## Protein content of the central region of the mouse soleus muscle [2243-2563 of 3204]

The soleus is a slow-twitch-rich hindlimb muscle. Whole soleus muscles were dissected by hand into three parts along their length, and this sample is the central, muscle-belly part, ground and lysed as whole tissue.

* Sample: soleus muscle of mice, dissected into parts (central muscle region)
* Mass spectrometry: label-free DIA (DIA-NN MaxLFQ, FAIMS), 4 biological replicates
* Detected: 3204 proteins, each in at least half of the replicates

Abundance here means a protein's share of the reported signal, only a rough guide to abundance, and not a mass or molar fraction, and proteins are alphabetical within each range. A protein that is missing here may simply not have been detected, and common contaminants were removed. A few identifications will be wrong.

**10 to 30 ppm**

| Gene | Name |
| --- | --- |
| Abca9 | ATP-binding cassette sub-family A member 9 |
| Adrm1 | Proteasomal ubiquitin receptor ADRM1 |
| Afg2a | ATPase family gene 2 protein homolog A |
| Ak4 | Adenylate kinase 4, mitochondrial |
| Ap3b1 | AP-3 complex subunit beta-1 |
| Arhgap10 | Rho GTPase-activating protein 10 |
| Arhgef1 | Rho guanine nucleotide exchange factor 1 |
| Arpc5l | Actin-related protein 2/3 complex subunit 5-like protein |
| Atp1b3 | Sodium/potassium-transporting ATPase subunit beta-3 |
| Aven | Cell death regulator Aven |
| Bcam | Basal cell adhesion molecule |
| Bcas1 | Breast carcinoma-amplified sequence 1 homolog |
| C5 | Complement C5 |
| Ccar2 | Cell cycle and apoptosis regulator protein 2 |
| Ccpg1 | Cell cycle progression protein 1 |
| Cdc5l | Cell division cycle 5-like protein |
| Cert1 | Ceramide transfer protein |
| Chd4 | Chromodomain-helicase-DNA-binding protein 4 |
| Col4a1 | Collagen alpha-1(IV) chain |
| Commd10 | COMM domain-containing protein 10 |
| Cpt1a | Carnitine O-palmitoyltransferase 1, liver isoform |
| Dgkz | Diacylglycerol kinase zeta |
| Dguok | Deoxyguanosine kinase, mitochondrial |
| Dock9 | Dedicator of cytokinesis protein 9 |
| Eif1ad | Probable RNA-binding protein EIF1AD |
| Emd | Emerin |
| Epn2 | Epsin-2 |
| F2 | Prothrombin |
| Fam114a2 | Protein FAM114A2 |
| Fcgrt | IgG receptor FcRn large subunit p51 |
| Fdps | Farnesyl pyrophosphate synthase |
| Fmo2 | Dimethylaniline monooxygenase [N-oxide-forming] 2 |
| Fn3krp | Ketosamine-3-kinase |
| G6pdx | Glucose-6-phosphate 1-dehydrogenase X |
| Galnt2 | Polypeptide N-acetylgalactosaminyltransferase 2 |
| Gapdhs | Glyceraldehyde-3-phosphate dehydrogenase, testis-specific |
| Gde1 | Glycerophosphodiester phosphodiesterase 1 |
| Gna11 | Guanine nucleotide-binding protein subunit alpha-11 |
| Gpld1 | Phosphatidylinositol-glycan-specific phospholipase D |
| Gsta2/Gsta1 | Glutathione S-transferase A2 |
| Hint3 | Adenosine 5'-monophosphoramidase HINT3 |
| Hprt1 | Hypoxanthine-guanine phosphoribosyltransferase |
| Hspa12a | Heat shock 70 kDa protein 12A |
| Inppl1 | Phosphatidylinositol 3,4,5-trisphosphate 5-phosphatase 2 |
| Irf3 | Interferon regulatory factor 3 |
| Klkb1 | Plasma kallikrein |
| Kpna1 | Importin subunit alpha-5 |
| L2hgdh | L-2-hydroxyglutarate dehydrogenase, mitochondrial |
| Larp4b | La-related protein 4B |
| Lemd2 | LEM domain-containing protein 2 |
| Lipe | Hormone-sensitive lipase |
| Lrba | Lipopolysaccharide-responsive and beige-like anchor protein |
| Lrrc47 | Leucine-rich repeat-containing protein 47 |
| Lsm4 | U6 snRNA-associated Sm-like protein LSm4 |
| Maip1 | m-AAA protease-interacting protein 1, mitochondrial |
| Man2c1 | Alpha-mannosidase 2C1 |
| Mcam | Cell surface glycoprotein MUC18 |
| Mcur1 | Mitochondrial calcium uniporter regulator 1 |
| Memo1 | Protein MEMO1 |
| Mfn1 | Mitofusin-1 |
| Mfn2 | Mitofusin-2 |
| Mknk1 | MAP kinase-interacting serine/threonine-protein kinase 1 |
| Mlec | Malectin |
| Mob2 | MOB kinase activator 2 |
| Mpp7 | MAGUK p55 subfamily member 7 |
| Mrpl17 | Large ribosomal subunit protein bL17m |
| Mrpl37 | Large ribosomal subunit protein mL37 |
| Mrpl46 | Large ribosomal subunit protein mL46 |
| Mrps2 | Small ribosomal subunit protein uS2m |
| Mrps34 | Small ribosomal subunit protein mS34 |
| Mrps9 | Small ribosomal subunit protein uS9m |
| Mtfr1l | Mitochondrial fission regulator 1-like |
| Mtrfr | Mitochondrial translation release factor in rescue |
| Myo1d | Unconventional myosin-Id |
| Necap2 | Adaptin ear-binding coat-associated protein 2 |
| Nid2 | Nidogen-2 |
| Nos1 | Nitric oxide synthase 1 |
| Nudt5 | ADP-sugar pyrophosphatase |
| Nup214 | Nuclear pore complex protein Nup214 |
| Orm1 | Alpha-1-acid glycoprotein 1 |
| P4ha1 | Prolyl 4-hydroxylase subunit alpha-1 |
| Pacs1 | Phosphofurin acidic cluster sorting protein 1 |
| Parp1 | Poly [ADP-ribose] polymerase 1 |
| Pcm1 | Pericentriolar material 1 protein |
| Pdcd6 | Programmed cell death protein 6 |
| Pelo | Protein pelota homolog |
| Pitpna | Phosphatidylinositol transfer protein alpha isoform |
| Pkn2 | Serine/threonine-protein kinase N2 |
| Plp2 | Proteolipid protein 2 |
| Ppip5k1 | Inositol hexakisphosphate and diphosphoinositol-pentakisphosphate kinase 1 |
| Pptc7 | Protein phosphatase PTC7 homolog |
| Preb | Guanine nucleotide-exchange factor SEC12 |
| Prmt5 | Protein arginine N-methyltransferase 5 |
| Prxl2b | Prostamide/prostaglandin F synthase |
| Psip1 | PC4 and SFRS1-interacting protein |
| Ptrh2 | Peptidyl-tRNA hydrolase 2, mitochondrial |
| Rbfox2 | RNA binding protein fox-1 homolog 2 |
| Rcc1 | Regulator of chromosome condensation |
| Rcsd1 | CapZ-interacting protein |
| Reps1 | RalBP1-associated Eps domain-containing protein 1 |
| Rhot1 | Mitochondrial Rho GTPase 1 |
| Rpa1 | Replication protein A 70 kDa DNA-binding subunit |
| Rps6kb2 | Ribosomal protein S6 kinase beta-2 |
| Sars2 | Serine--tRNA ligase, mitochondrial |
| Sart1 | U4/U6.U5 tri-snRNP-associated protein 1 |
| Scfd2 | Sec1 family domain-containing protein 2 |
| Senp8 | Sentrin-specific protease 8 |
| Septin8 | Septin-8 |
| Slc16a3 | Monocarboxylate transporter 4 |
| Slc25a1 | Tricarboxylate transport protein, mitochondrial |
| Slc25a13 | Electrogenic aspartate/glutamate antiporter SLC25A13, mitochondrial |
| Smarca5 | SWI/SNF-related matrix-associated actin-dependent regulator of chromatin subfamily A member 5 |
| Smarcc1 | SWI/SNF complex subunit SMARCC1 |
| Snrpa1 | U2 small nuclear ribonucleoprotein A' |
| Spag7 | Sperm-associated antigen 7 |
| Specc1l | Cytospin-A |
| Sra1 | Steroid receptor RNA activator 1 |
| Srp68 | Signal recognition particle subunit SRP68 |
| Ssr4 | Translocon-associated protein subunit delta |
| Stoml2 | Stomatin-like protein 2, mitochondrial |
| Stxbp3 | Syntaxin-binding protein 3 |
| Sugp2 | SURP and G-patch domain-containing protein 2 |
| Tars2 | Threonine--tRNA ligase, mitochondrial |
| Tbk1 | Serine/threonine-protein kinase TBK1 |
| Tex2 | Testis-expressed protein 2 |
| Tfrc | Transferrin receptor protein 1 |
| Tgoln1 | Trans-Golgi network integral membrane protein 1 |
| Tmco1 | Calcium load-activated calcium channel |
| Tmem38a | Trimeric intracellular cation channel type A |
| Tmx1 | Thioredoxin-related transmembrane protein 1 |
| Tnrc6b | Trinucleotide repeat-containing gene 6B protein |
| Top1 | DNA topoisomerase 1 |
| Tprg1l | Tumor protein p63-regulated gene 1-like protein |
| Trmu | Mitochondrial tRNA-specific 2-thiouridylase 1 |
| Ttc9 | Tetratricopeptide repeat protein 9A |
| Uba2 | SUMO-activating enzyme subunit 2 |
| Ube3a | Ubiquitin-protein ligase E3A |
| Vps29 | Vacuolar protein sorting-associated protein 29 |
| Vps37a | Vacuolar protein sorting-associated protein 37A |
| Znf330 | Zinc finger protein 330 |

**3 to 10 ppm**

| Gene | Protein name |
| --- | --- |
| A1bg | Alpha-1B-glycoprotein |
| Abcb1a | ATP-dependent translocase ABCB1 |
| Abcc1 | Multidrug resistance-associated protein 1 |
| Abcc9 | ATP-binding cassette sub-family C member 9 |
| Abl2 | Tyrosine-protein kinase ABL2 |
| Abra | Actin-binding Rho-activating protein |
| Acaca | Acetyl-CoA carboxylase 1 |
| Acox1 | Peroxisomal acyl-coenzyme A oxidase 1 |
| Acsl4 | Long-chain-fatty-acid--CoA ligase 4 |
| Acyp1 | Acylphosphatase-1 |
| Agfg1 | Arf-GAP domain and FG repeat-containing protein 1 |
| Agtrap | Type-1 angiotensin II receptor-associated protein |
| Ahctf1 | Protein ELYS |
| Akap9 | A-kinase anchor protein 9 |
| Aldh1l2 | Mitochondrial 10-formyltetrahydrofolate dehydrogenase |
| Alg5 | Dolichyl-phosphate beta-glucosyltransferase |
| Ap1s2 | AP-1 complex subunit sigma-2 |
| Apoc2 | Apolipoprotein C-II |
| Arhgap24 | Rho GTPase-activating protein 24 |
| Atp2a3 | Sarcoplasmic/endoplasmic reticulum calcium ATPase 3 |
| Atp6v0d1 | V-type proton ATPase subunit d 1 |
| Aup1 | Lipid droplet-regulating VLDL assembly factor AUP1 |
| Bcs1l | Mitochondrial chaperone BCS1 |
| Bdh2 | Dehydrogenase/reductase SDR family member 6 |
| Bicd2 | Protein bicaudal D homolog 2 |
| Brox | BRO1 domain-containing protein BROX |
| Cc2d1b | Coiled-coil and C2 domain-containing protein 1B |
| Ccdc6 | Coiled-coil domain-containing protein 6 |
| Ccdc91 | Coiled-coil domain-containing protein 91 |
| Cd2ap | CD2-associated protein |
| Cdc34 | Ubiquitin-conjugating enzyme E2 R1 |
| Cebpzos | Protein CEBPZOS |
| Cherp | Calcium homeostasis endoplasmic reticulum protein |
| Ciao1 | Probable cytosolic iron-sulfur protein assembly protein CIAO1 |
| Cmas | N-acylneuraminate cytidylyltransferase |
| Cnot3 | CCR4-NOT transcription complex subunit 3 |
| Coasy | Bifunctional coenzyme A synthase |
| Coro1a | Coronin-1A |
| Cpq | Carboxypeptidase Q |
| Ctnnb1 | Catenin beta-1 |
| D17h6s53e | Uncharacterized protein C6orf47 homolog |
| Dcaf7 | DDB1- and CUL4-associated factor 7 |
| Dcaf8 | DDB1- and CUL4-associated factor 8 |
| Dctn6 | Dynactin subunit 6 |
| Ddi2 | Protein DDI1 homolog 2 |
| Ddx17 | Probable ATP-dependent RNA helicase DDX17 |
| Dlg1 | Disks large homolog 1 |
| Dnajb12 | DnaJ homolog subfamily B member 12 |
| Dnajc10 | DnaJ homolog subfamily C member 10 |
| Dpy30 | Protein dpy-30 homolog |
| Eftud2 | 116 kDa U5 small nuclear ribonucleoprotein component |
| Eif4a2 | Eukaryotic initiation factor 4A-II |
| Emilin2 | EMILIN-2 |
| Enoph1 | Enolase-phosphatase E1 |
| Erap1 | Endoplasmic reticulum aminopeptidase 1 |
| Ezr | Ezrin |
| FAM120A | Constitutive coactivator of PPAR-gamma-like protein 1 |
| Fam3c | Protein FAM3C |
| Fdxr | NADPH:adrenodoxin oxidoreductase, mitochondrial |
| Fgf2 | Fibroblast growth factor 2 |
| Fkbp5 | Peptidyl-prolyl cis-trans isomerase FKBP5 |
| Fkbp7 | Peptidyl-prolyl cis-trans isomerase FKBP7 |
| Fnbp4 | Formin-binding protein 4 |
| Fxr2 | RNA-binding protein FXR2 |
| Gnl1 | Guanine nucleotide-binding protein-like 1 |
| Gss | Glutathione synthetase |
| Hexim1 | Protein HEXIM1 |
| Hsd17b11 | Estradiol 17-beta-dehydrogenase 11 |
| Htra1 | Serine protease HTRA1 |
| Ifi204 | Interferon-activable protein 204 |
| Ikbkg | NF-kappa-B essential modulator |
| Inpp1 | Inositol polyphosphate 1-phosphatase |
| Irgm1 | Immunity-related GTPase family M protein 1 |
| Itga5 | Integrin alpha-5 |
| Itgb4 | Integrin beta-4 |
| Itsn2 | Intersectin-2 |
| Jak1 | Tyrosine-protein kinase JAK1 |
| Jup | Junction plakoglobin |
| Khdrbs3 | KH domain-containing, RNA-binding, signal transduction-associated protein 3 |
| Kpna4 | Importin subunit alpha-3 |
| Lmod1 | Leiomodin-1 |
| Lrp1 | Prolow-density lipoprotein receptor-related protein 1 |
| Lrrc57 | Leucine-rich repeat-containing protein 57 |
| Mad1l1 | Mitotic spindle assembly checkpoint protein MAD1 |
| Map1a | Microtubule-associated protein 1A |
| Map6 | Microtubule-associated protein 6 |
| Mast1 | Microtubule-associated serine/threonine-protein kinase 1 |
| Mcl1 | Induced myeloid leukemia cell differentiation protein Mcl-1 homolog |
| Mprip | Myosin phosphatase Rho-interacting protein |
| Mrpl13 | Large ribosomal subunit protein uL13m |
| Mrpl33 | Large ribosomal subunit protein bL33m |
| Mrps26 | Small ribosomal subunit protein mS26 |
| Mta2 | Metastasis-associated protein MTA2 |
| Mtco2 | Cytochrome c oxidase subunit 2 |
| Naa15 | N-alpha-acetyltransferase 15, NatA auxiliary subunit |
| Nasp | Nuclear autoantigenic sperm protein |
| Nceh1 | Neutral cholesterol ester hydrolase 1 |
| Ndrg1 | Protein NDRG1 |
| Ndufaf5 | Arginine-hydroxylase NDUFAF5, mitochondrial |
| Nfkb1 | Nuclear factor NF-kappa-B p105 subunit |
| Niban1 | Protein Niban 1 |
| Nt5c | 5'(3')-deoxyribonucleotidase, cytosolic type |
| Nt5c1a | Cytosolic 5'-nucleotidase 1A |
| Nudt7 | Peroxisomal coenzyme A diphosphatase NUDT7 |
| Nup133 | Nuclear pore complex protein Nup133 |
| Oxsm | 3-oxoacyl-[acyl-carrier-protein] synthase, mitochondrial |
| Papss2 | Bifunctional 3'-phosphoadenosine 5'-phosphosulfate synthase 2 |
| Pdlim4 | PDZ and LIM domain protein 4 |
| Pgm2 | Phosphopentomutase |
| Pi4ka | Phosphatidylinositol 4-kinase alpha |
| Pnpla8 | Calcium-independent phospholipase A2-gamma |
| Ppih | Peptidyl-prolyl cis-trans isomerase H |
| Ppm1g | Protein phosphatase 1G |
| Ppp6r3 | Serine/threonine-protein phosphatase 6 regulatory subunit 3 |
| Prph | Peripherin |
| Psmb6 | Proteasome subunit beta type-6 |
| Ptcd3 | Small ribosomal subunit protein mS39 |
| Q6PIU9 | Uncharacterized protein FLJ45252 homolog |
| Qrich1 | Transcriptional regulator QRICH1 |
| Rab3gap2 | Rab3 GTPase-activating protein non-catalytic subunit |
| Ranbp3 | Ran-binding protein 3 |
| Rangap1 | Ran GTPase-activating protein 1 |
| Rap2b | Ras-related protein Rap-2b |
| Rasip1 | Ras-interacting protein 1 |
| Rb1cc1 | RB1-inducible coiled-coil protein 1 |
| Rbm15 | RNA-binding protein 15 |
| Rbm25 | RNA-binding protein 25 |
| Rbp1 | Retinol-binding protein 1 |
| Rfk | Riboflavin kinase |
| Rnf214 | RING finger protein 214 |
| Rps15 | Small ribosomal subunit protein uS19 |
| Ruvbl2 | RuvB-like 2 |
| S100b | Protein S100-B |
| Samhd1 | Deoxynucleoside triphosphate triphosphohydrolase SAMHD1 |
| Scyl1 | N-terminal kinase-like protein |
| Scyl2 | SCY1-like protein 2 |
| Sdf2 | Stromal cell-derived factor 2 |
| Sdhc | Succinate dehydrogenase cytochrome b560 subunit, mitochondrial |
| Sec63 | Translocation protein SEC63 homolog |
| Sh3bgrl3 | SH3 domain-binding glutamic acid-rich-like protein 3 |
| Sh3gl1 | Endophilin-A2 |
| Sik3 | Serine/threonine-protein kinase SIK3 |
| Skic8 | Superkiller complex protein 8 |
| Slc25a42 | Mitochondrial coenzyme A transporter SLC25A42 |
| Smu1 | WD40 repeat-containing protein SMU1 |
| Snrpb2 | U2 small nuclear ribonucleoprotein B'' |
| Srsf5 | Serine/arginine-rich splicing factor 5 |
| Stat5a/Stat5b | Signal transducer and activator of transcription 5A |
| Stk10 | Serine/threonine-protein kinase 10 |
| Stx4 | Syntaxin-4 |
| Stxbp1 | Syntaxin-binding protein 1 |
| Sub1 | Activated RNA polymerase II transcriptional coactivator p15 |
| Sult1a1 | Sulfotransferase 1A1 |
| Syne1 | Nesprin-1 |
| Synj1 | Synaptojanin-1 |
| Tbc1d5 | TBC1 domain family member 5 |
| Tbcel | Tubulin-specific chaperone cofactor E-like protein |
| Tfeb | Transcription factor EB |
| Thyn1 | Thymocyte nuclear protein 1 |
| Timm10b | Mitochondrial import inner membrane translocase subunit Tim10 B |
| Timm8b | Mitochondrial import inner membrane translocase subunit Tim8 B |
| Tmbim6 | Bax inhibitor 1 |
| Tnip1 | TNFAIP3-interacting protein 1 |
| Tns2 | Tensin-2 |
| Top2b | DNA topoisomerase 2-beta |
| Trappc12 | Trafficking protein particle complex subunit 12 |
| Trappc2l | Trafficking protein particle complex subunit 2-like protein |
| Trmt10c | tRNA methyltransferase 10 homolog C |
| Tubb2a/Tubb2b | Tubulin beta-2A chain |
| Twf1 | Twinfilin-1 |
| Uap1l1 | UDP-N-acetylhexosamine pyrophosphorylase-like protein 1 |
| Uba6 | Ubiquitin-like modifier-activating enzyme 6 |
| Ubr4 | E3 ubiquitin-protein ligase UBR4 |
| Ufl1 | E3 UFM1-protein ligase 1 |
| Usp19 | Ubiquitin carboxyl-terminal hydrolase 19 |
| Vta1 | Vacuolar protein sorting-associated protein VTA1 homolog |
| Vwa1 | von Willebrand factor A domain-containing protein 1 |
| Wbp2 | WW domain-binding protein 2 |
| Xrn2 | 5'-3' exoribonuclease 2 |
| Znf512 | Zinc finger protein 512 |
| Zranb2 | Zinc finger Ran-binding domain-containing protein 2 |